== Vitis vinifera VIT_19s0014g01390, phosphoenolpyruvate carboxylase [F6H2N7] ==

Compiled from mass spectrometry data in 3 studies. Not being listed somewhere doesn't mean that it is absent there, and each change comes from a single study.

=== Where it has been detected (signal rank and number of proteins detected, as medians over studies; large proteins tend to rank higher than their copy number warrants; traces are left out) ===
* berry skin: #160 of 1000 (1 study)
* berry skin (Vitis vinifera with Vitis labrusca): #200 of 820 (1 study)
* berry skin (Vitis vinifera with Vitis berlandieri with Vitis riparia): #260 of 1000 (1 study)
* young leaf (Vitis vinifera with Grapevine red blotch virus): #910 of 2400 (1 study)
* berry mesocarp: #750 of 1400 (1 study)
* young leaf: #1100 of 2400 (1 study)
* leaf (Vitis vinifera with Grapevine red blotch virus): #1500 of 3000 (1 study)
* leaf: #1600 of 2900 (1 study)
* leaf petiole (Vitis vinifera with Grapevine red blotch virus): #2300 of 4000 (1 study)

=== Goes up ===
* veraison vs pre-veraison — berry mesocarp of Niagara Rosada grapevine — 1.7x (n=3)